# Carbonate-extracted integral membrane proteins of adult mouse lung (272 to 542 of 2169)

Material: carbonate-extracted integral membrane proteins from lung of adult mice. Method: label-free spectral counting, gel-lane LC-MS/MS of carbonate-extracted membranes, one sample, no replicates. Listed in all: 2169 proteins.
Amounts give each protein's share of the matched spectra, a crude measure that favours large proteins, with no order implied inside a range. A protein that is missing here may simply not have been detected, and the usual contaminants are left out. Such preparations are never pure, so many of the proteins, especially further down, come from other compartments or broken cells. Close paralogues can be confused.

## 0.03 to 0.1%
gene	protein	usual location
Abcb7	Iron-sulfur clusters transporter ABCB7, mitochondrial	mitochondrion
Abcc3	ATP-binding cassette sub-family C member 3	basolateral cell membrane and basal cell membrane
Abcd1	ATP-binding cassette sub-family D member 1	peroxisome and mitochondrion
Abhd12	Lysophosphatidylserine lipase ABHD12	endoplasmic reticulum and mitochondrion
Abhd16a	Phosphatidylserine lipase ABHD16A	membrane
Acad9	Complex I assembly factor ACAD9, mitochondrial	mitochondrion
Acadl	Long-chain specific acyl-CoA dehydrogenase, mitochondrial	mitochondrion
Acat1	Acetyl-CoA acetyltransferase, mitochondrial	mitochondrion
Aco2	Aconitate hydratase, mitochondrial	mitochondrion
Acsl4	Long-chain-fatty-acid--CoA ligase 4	mitochondrion and peroxisome
Acta2	Actin, aortic smooth muscle	cytoplasm and cytoskeleton
Actr3	Actin-related protein 3	cytoplasm and cytoskeleton
Adam10	Disintegrin and metalloproteinase domain-containing protein 10	cell membrane and Golgi
Add1	Alpha-adducin	cytoplasm and cytoskeleton
Adgrf5	Adhesion G protein-coupled receptor F5	cell membrane
Adh1	Alcohol dehydrogenase 1	cytoplasm
Agk	Acylglycerol kinase, mitochondrial	mitochondrion
Agps	Alkyldihydroxyacetonephosphate synthase, peroxisomal	peroxisome
Agrn	Agrin	synapse and cell membrane
Aldh6a1	Methylmalonate-semialdehyde/malonate-semialdehyde dehydrogenase [acylating], mitochondrial	mitochondrion
Ano10	Anoctamin-10	cell membrane
Ano6	Anoctamin-6	cell membrane
Anxa1	Annexin A1	nucleus and cytoplasm
Anxa3	Annexin A3	
Ap2a1	AP-2 complex subunit alpha-1	cell membrane and membrane
Ap2m1	AP-2 complex subunit mu	cell membrane and membrane
Apoa1	Apolipoprotein A-I	secreted
Apoe	Apolipoprotein E	secreted and extracellular space
Apool	MICOS complex subunit Mic27	mitochondrion
Arfip1	Arfaptin-1	Golgi
Atl2	Atlastin-2	endoplasmic reticulum
Atp13a1	Endoplasmic reticulum transmembrane helix translocase	endoplasmic reticulum
Atp2b2	Plasma membrane calcium-transporting ATPase 2	cell membrane and apical cell membrane
Atp2b4	Plasma membrane calcium-transporting ATPase 4	membrane and cell projection
Atp5f1c	ATP synthase F(1) complex subunit gamma, mitochondrial	mitochondrion
Atp5pd	ATP synthase peripheral stalk subunit d, mitochondrial	mitochondrion
Atp5po	ATP synthase peripheral stalk subunit OSCP, mitochondrial	mitochondrion
Atp6v0a1	V-type proton ATPase 116 kDa subunit a 1	cytoplasmic vesicle and clathrin-coated vesicle membrane
Atp6v0d1	V-type proton ATPase subunit d 1	membrane and lysosome
Cacna2d1	Voltage-dependent calcium channel subunit alpha-2/delta-1	membrane and cell membrane
Calcrl	Calcitonin gene-related peptide type 1 receptor	cell membrane
Cand1	Cullin-associated NEDD8-dissociated protein 1	cytoplasm and nucleus
Capn2	Calpain-2 catalytic subunit	cytoplasm and cell membrane
Capn5	Calpain-5	
Capzb	F-actin-capping protein subunit beta	cytoplasm and cytoskeleton
Cavin2	Caveolae-associated protein 2	cytoplasm and cytosol
Ccdc47	PAT complex subunit CCDC47	endoplasmic reticulum and rough endoplasmic reticulum membrane
Cct2	T-complex protein 1 subunit beta	cytoplasm
Cct3	T-complex protein 1 subunit gamma	cytoplasm
Cct4	T-complex protein 1 subunit delta	cytoplasm and melanosome
Cct6a	T-complex protein 1 subunit zeta	cytoplasm
Cct7	T-complex protein 1 subunit eta	cytoplasm
Cd177	CD177 antigen	cell membrane
Cdc42	Cell division control protein 42 homolog	cell membrane and midbody
Cdh1	Cadherin-1	cell junction and adherens junction
Chchd3	MICOS complex subunit Mic19	mitochondrion and cytoplasm
Clic4	Chloride intracellular channel protein 4	cytoplasm and cytoskeleton
Clic5	Chloride intracellular channel protein 5	Golgi and cytoplasm
Cnp	2',3'-cyclic-nucleotide 3'-phosphodiesterase	membrane and melanosome
Col4a1	Collagen alpha-1(IV) chain	secreted and extracellular space
Col4a2	Collagen alpha-2(IV) chain	secreted and extracellular space
Coro1c	Coronin-1C	cell membrane and cell projection
Cox5b	Cytochrome c oxidase subunit 5B, mitochondrial	mitochondrion
Csrp1	Cysteine and glycine-rich protein 1	nucleus
Cyb5a	Cytochrome b5	endoplasmic reticulum and microsome membrane
Cyb5r1	NADH-cytochrome b5 reductase 1	membrane
Cyp20a1	Cytochrome P450 20A1	membrane
Cyp39a1	24-hydroxycholesterol 7-alpha-hydroxylase	endoplasmic reticulum and microsome membrane
Dbt	Lipoamide acyltransferase component of branched-chain alpha-keto acid dehydrogenase complex, mitochondrial	mitochondrion
Ddost	Dolichyl-diphosphooligosaccharide--protein glycosyltransferase 48 kDa subunit	endoplasmic reticulum
Dhrs7	Dehydrogenase/reductase SDR family member 7	endoplasmic reticulum
Dlat	Dihydrolipoyllysine-residue acetyltransferase component of pyruvate dehydrogenase complex, mitochondrial	mitochondrion
Dlst	Dihydrolipoyllysine-residue succinyltransferase component of 2-oxoglutarate dehydrogenase complex, mitochondrial	mitochondrion and nucleus
Dnaja1	DnaJ homolog subfamily A member 1	membrane and cytoplasm
Ece1	Endothelin-converting enzyme 1	cell membrane
Echs1	Enoyl-CoA hydratase, mitochondrial	mitochondrion
Eng	Endoglin	cell membrane
Eno1	Alpha-enolase	cytoplasm and cell membrane
Entpd1	Ectonucleoside triphosphate diphosphohydrolase 1	membrane and caveola
Epb41l5	Band 4.1-like protein 5	cytoplasm and cell junction
Erbin	Erbin	cell junction and hemidesmosome
Faf2	FAS-associated factor 2	cytoplasm and lipid droplet
Fgg	Fibrinogen gamma chain	secreted
Flnb	Filamin-B	cytoplasm and cell cortex
Ganab	Neutral alpha-glucosidase AB	endoplasmic reticulum and Golgi
Gdi2	Rab GDP dissociation inhibitor beta	cytoplasm and membrane
Gna13	Guanine nucleotide-binding protein subunit alpha-13	membrane and melanosome
Gnao1	Guanine nucleotide-binding protein G(o) subunit alpha	cell membrane and membrane
Gnaq	Guanine nucleotide-binding protein G(q) subunit alpha	cell membrane and Golgi
Gnas	Guanine nucleotide-binding protein G(s) subunit alpha isoforms XLas	cell membrane and apical cell membrane
Gnb1	Guanine nucleotide-binding protein G(I)/G(S)/G(T) subunit beta-1	
Gnpat	Dihydroxyacetone phosphate acyltransferase	peroxisome
Got2	Aspartate aminotransferase, mitochondrial	mitochondrion and cell membrane
Gpi	Glucose-6-phosphate isomerase	cytoplasm and secreted
Gprc5a	Retinoic acid-induced protein 3	cell membrane
Gpx4	Phospholipid hydroperoxide glutathione peroxidase GPX4	mitochondrion and cytoplasm
Gsn	Gelsolin	cytoplasm and cytoskeleton
H2-Ab1	H-2 class II histocompatibility antigen, A beta chain	membrane
H2-D1	H-2 class I histocompatibility antigen, D-B alpha chain	membrane
H2ax	Histone H2AX	nucleus and chromosome
H3-3a	Histone H3.3	nucleus and chromosome
Hacd3	Very-long-chain (3R)-3-hydroxyacyl-CoA dehydratase 3	endoplasmic reticulum
Hadhb	Trifunctional enzyme subunit beta, mitochondrial	mitochondrion and endoplasmic reticulum
Hck	Tyrosine-protein kinase HCK	cytoplasmic vesicle and secretory vesicle
Hk2	Hexokinase-2	mitochondrion and cytoplasm
Hmox2	Heme oxygenase 2	microsome membrane and endoplasmic reticulum
Hsd17b12	Very-long-chain 3-oxoacyl-CoA reductase	endoplasmic reticulum
Hsp90aa1	Heat shock protein HSP 90-alpha	nucleus and cytoplasm
Icam1	Intercellular adhesion molecule 1	membrane
Inmt	Indolethylamine N-methyltransferase	cytoplasm
Inpp5a	Inositol polyphosphate-5-phosphatase A	cell membrane and cell projection
Itga2	Integrin alpha-2	membrane
Itga6	Integrin alpha-6	cell membrane
Itgal	Integrin alpha-L	cell membrane
Itgav	Integrin alpha-V	cell membrane and cell junction
Itgax	Integrin alpha-X	membrane
Itpr1	Inositol 1,4,5-trisphosphate-gated calcium channel ITPR1	endoplasmic reticulum and cytoplasmic vesicle
Kel	Kell blood group glycoprotein homolog	cell membrane
Kif5b	Kinesin-1 heavy chain	cytoplasm and cytoskeleton
Kit	Mast/stem cell growth factor receptor Kit	cell membrane and cytoplasm
Krt18	Keratin, type I cytoskeletal 18	nucleus and cytoplasm
Lama4	Laminin subunit alpha-4	secreted and extracellular space
Lbr	Delta(14)-sterol reductase LBR	nucleus and cytoplasm
Lcp1	Plastin-2	cytoplasm and cytoskeleton
Ldha	L-lactate dehydrogenase A chain	cytoplasm
Limch1	LIM and calponin homology domains-containing protein 1	cytoplasm and cytoskeleton
Lman1	Protein ERGIC-53	endoplasmic reticulum and Golgi
Lman2	Vesicular integral-membrane protein VIP36	Golgi
Lmf2	Lipase maturation factor 2	endoplasmic reticulum
Lmnb2	Lamin-B2	nucleus
Lnpep	Leucyl-cystinyl aminopeptidase	cell membrane and endomembrane system
Lrp1	Prolow-density lipoprotein receptor-related protein 1	cell membrane and membrane
Lrrc59	Leucine-rich repeat-containing protein 59	microsome membrane and endoplasmic reticulum
Lrrc8a	Volume-regulated anion channel subunit LRRC8A	cell membrane and lysosome
Ltf	Lactotransferrin	secreted and cytoplasmic granule
Macroh2a1	Core histone macro-H2A.1	nucleus and chromosome
Map4	Microtubule-associated protein 4	cytoplasm and cytoskeleton
Mcu	Calcium uniporter protein, mitochondrial	mitochondrion
Mdh2	Malate dehydrogenase, mitochondrial	mitochondrion
Mia3	Transport and Golgi organization protein 1 homolog	endoplasmic reticulum
Mlec	Malectin	endoplasmic reticulum
Mogs	Mannosyl-oligosaccharide glucosidase	endoplasmic reticulum
Mprip	Myosin phosphatase Rho-interacting protein	cytoplasm and cytoskeleton
Mtarc2	Mitochondrial amidoxime reducing component 2	mitochondrion and peroxisome
Mtch1	Mitochondrial carrier homolog 1	mitochondrion
Mtch2	Mitochondrial carrier homolog 2	mitochondrion
Mtco2	Cytochrome c oxidase subunit 2	mitochondrion
Mtdh	Protein LYRIC	endoplasmic reticulum and nucleus
Mvp	Major vault protein	cytoplasm and nucleus
Myl12b	Myosin regulatory light chain 12B	
Myl6	Myosin light polypeptide 6	
Mylk	Myosin light chain kinase, smooth muscle	cytoplasm and cell projection
Myo1g	Unconventional myosin-Ig	cell membrane and cell projection
Naxd	ATP-dependent (S)-NAD(P)H-hydrate dehydratase	mitochondrion
Nceh1	Neutral cholesterol ester hydrolase 1	cell membrane and microsome
Ncln	BOS complex subunit NCLN	endoplasmic reticulum
Ndufa10	NADH dehydrogenase [ubiquinone] 1 alpha subcomplex subunit 10, mitochondrial	mitochondrion
Ndufa9	NADH dehydrogenase [ubiquinone] 1 alpha subcomplex subunit 9, mitochondrial	mitochondrion
Ndufs3	NADH dehydrogenase [ubiquinone] iron-sulfur protein 3, mitochondrial	mitochondrion
Nherf2	Na(+)/H(+) exchange regulatory cofactor NHE-RF2	endomembrane system and nucleus
Niban2	Protein Niban 2	cytoplasm and cytosol
Nid2	Nidogen-2	secreted and extracellular space
Nlrx1	NLR family member X1	mitochondrion
Npr1	Atrial natriuretic peptide receptor 1	membrane
Nsf	Vesicle-fusing ATPase	cytoplasm
Nt5e	5'-nucleotidase	cell membrane
Nucb1	Nucleobindin-1	Golgi and cytoplasm
Oat	Ornithine aminotransferase, mitochondrial	mitochondrion
Ociad1	OCIA domain-containing protein 1	endosome
Pakap	PALM2-AKAP2 fusion protein	apical cell membrane
Pals1	Protein PALS1	Golgi and cell membrane
Pcdh1	Protocadherin 1	
Pdcd6ip	Programmed cell death 6-interacting protein	cytoplasm and cytosol
Pdia4	Protein disulfide-isomerase A4	endoplasmic reticulum and melanosome
Pdia6	Protein disulfide-isomerase A6	endoplasmic reticulum and cell membrane
Pgd	6-phosphogluconate dehydrogenase, decarboxylating	cytoplasm
Pgrmc1	Membrane-associated progesterone receptor component 1	microsome membrane and endoplasmic reticulum
Pigs	GPI-anchor transamidase component PIGS	endoplasmic reticulum
Plg	Plasminogen	secreted
Pls3	Plastin-3	cytoplasm
Plxna1	Plexin-A1	cell membrane
Podxl	Podocalyxin	apical cell membrane and cell projection
Pon1	Serum paraoxonase/arylesterase 1	secreted and extracellular space
Pon3	Serum paraoxonase/lactonase 3	secreted and extracellular space
Ppl	Periplakin	cell junction and desmosome
Ppp1cb	Serine/threonine-protein phosphatase PP1-beta catalytic subunit	cytoplasm and nucleus
Ppp2r1a	Serine/threonine-protein phosphatase 2A 65 kDa regulatory subunit A alpha isoform	cytoplasm and nucleus
Prdx1	Peroxiredoxin-1	cytoplasm
Ptk7	Inactive tyrosine-protein kinase 7	membrane and cell junction
Rab11b	Ras-related protein Rab-11B	recycling endosome membrane and cytoplasmic vesicle
Rab2a	Ras-related protein Rab-2A	endoplasmic reticulum and melanosome
Rab35	Ras-related protein Rab-35	cell membrane and membrane
Rab5c	Ras-related protein Rab-5C	cell membrane and early endosome membrane
Rab6a	Ras-related protein Rab-6A	Golgi and cytoplasmic vesicle
Rab7a	Ras-related protein Rab-7a	cytoplasmic vesicle and phagosome membrane
Rac1	Ras-related C3 botulinum toxin substrate 1	cell membrane and melanosome
Rala	Ras-related protein Ral-A	cell membrane and cleavage furrow
Rdx	Radixin	cell membrane and cytoplasm
Rhog	Rho-related GTP-binding protein RhoG	cell membrane
Rhot1	Mitochondrial Rho GTPase 1	mitochondrion
Rmdn2	Regulator of microtubule dynamics protein 2	membrane and cytoplasm
Rmdn3	Regulator of microtubule dynamics protein 3	mitochondrion and cytoplasm
Rpl3	Large ribosomal subunit protein uL3	nucleus and nucleolus
Rpl4	Large ribosomal subunit protein uL4	cytoplasm
Rpl7	Large ribosomal subunit protein uL30	cytoplasm
Rras	Ras-related protein R-Ras	cell membrane
Rtn4	Reticulon-4	endoplasmic reticulum and cell membrane
Scarb2	Lysosome membrane protein 2	lysosome
Sec22b	Vesicle-trafficking protein SEC22b	endoplasmic reticulum and Golgi
Sec61a1	Protein transport protein Sec61 subunit alpha isoform 1	endoplasmic reticulum
Septin7	Septin-7	cytoplasm and chromosome
Serpina1d	Alpha-1-antitrypsin 1-4	secreted
Serpina3k	Serine protease inhibitor A3K	secreted
Serpinh1	Serpin H1	endoplasmic reticulum
Sftpb	Pulmonary surfactant-associated protein B	secreted and extracellular space
Sfxn3	Sideroflexin-3	mitochondrion
Sgpl1	Sphingosine-1-phosphate lyase 1	endoplasmic reticulum
Shank3	SH3 and multiple ankyrin repeat domains protein 3	cytoplasm and synapse
Siglec1	Sialoadhesin	cell membrane and secreted
Slc12a2	Solute carrier family 12 member 2	basolateral cell membrane
Slc16a1	Monocarboxylate transporter 1	cell membrane and basolateral cell membrane
Slc25a1	Tricarboxylate transport protein, mitochondrial	mitochondrion
Slc25a10	Mitochondrial dicarboxylate carrier	mitochondrion
Slc25a20	Mitochondrial carnitine/acylcarnitine carrier protein	mitochondrion
Slc25a35	Solute carrier family 25 member 35	mitochondrion
Slc34a2	Sodium-dependent phosphate transport protein 2B	apical cell membrane
Slc3a2	Amino acid transporter heavy chain SLC3A2	apical cell membrane and cell membrane
Slc44a2	Choline transporter-like protein 2	cell membrane and mitochondrion
Slmap	Sarcolemmal membrane-associated protein	cell membrane and sarcolemma
Sntb2	Beta-2-syntrophin	membrane and cytoplasmic vesicle
Snx2	Sorting nexin-2	early endosome membrane and cell projection
Snx6	Sorting nexin-6	early endosome membrane and cytoplasmic vesicle
Sptlc2	Serine palmitoyltransferase 2	endoplasmic reticulum
Srpra	Signal recognition particle receptor subunit alpha	endoplasmic reticulum
Stim1	Stromal interaction molecule 1	cell membrane and endoplasmic reticulum
Stoml2	Stomatin-like protein 2, mitochondrial	cell membrane and mitochondrion
Sts	Steryl-sulfatase	microsome membrane and endoplasmic reticulum
Stt3b	Dolichyl-diphosphooligosaccharide--protein glycosyltransferase subunit STT3B	endoplasmic reticulum
Stxbp2	Syntaxin-binding protein 2	
Tap1	Antigen peptide transporter 1	endoplasmic reticulum
Tap2	Antigen peptide transporter 2	endoplasmic reticulum
Tapbp	Tapasin	endoplasmic reticulum
Tbl2	Transducin beta-like protein 2	
Tcirg1	V-type proton ATPase subunit a	
Tcp1	T-complex protein 1 subunit alpha	cytoplasm and cytosol
Tecr	Very-long-chain enoyl-CoA reductase	endoplasmic reticulum
Tm9sf2	Transmembrane 9 superfamily member 2	endosome membrane and Golgi
Tmcc2	Transmembrane and coiled-coil domains protein 2	endoplasmic reticulum
Tmed10	Transmembrane emp24 domain-containing protein 10	endoplasmic reticulum and Golgi
Tmed9	Transmembrane emp24 domain-containing protein 9	endoplasmic reticulum and Golgi
Tmem30a	Cell cycle control protein 50A	membrane and cell membrane
Tmpo	Lamina-associated polypeptide 2, isoforms beta/delta/epsilon/gamma	nucleus and chromosome
Tmx3	Protein disulfide-isomerase TMX3	endoplasmic reticulum
Tomm40	Mitochondrial import receptor subunit TOM40 homolog	mitochondrion
Tspo	Translocator protein	mitochondrion and membrane
Uba1	Ubiquitin-like modifier-activating enzyme 1	cytoplasm and mitochondrion
Ufl1	E3 UFM1-protein ligase 1	endoplasmic reticulum and cytoplasm
Uggt1	UDP-glucose:glycoprotein glucosyltransferase 1	endoplasmic reticulum
Ugt1a6	UDP-glucuronosyltransferase 1A6	microsome and endoplasmic reticulum
Ugt1a7	UDP-glucuronosyltransferase 1A7	endoplasmic reticulum
Uqcrb	Cytochrome b-c1 complex subunit 7	mitochondrion
Uqcrfs1	Cytochrome b-c1 complex subunit Rieske, mitochondrial	mitochondrion
Vdac3	Non-selective voltage-gated ion channel VDAC3	mitochondrion and membrane
Vps35	Vacuolar protein sorting-associated protein 35	cytoplasm and membrane
Vwf	von Willebrand factor	secreted and extracellular space
Wdr1	WD repeat-containing protein 1	cytoplasm and cytoskeleton
Xdh	Xanthine dehydrogenase/oxidase	cytoplasm and peroxisome
Xpnpep2	Xaa-Pro aminopeptidase 2	cell membrane
Ywhag	14-3-3 protein gamma	cytoplasm and cytosol
Ywhaz	14-3-3 protein zeta/delta	cytoplasm and melanosome
Zmpste24	CAAX prenyl protease 1 homolog	endoplasmic reticulum and nucleus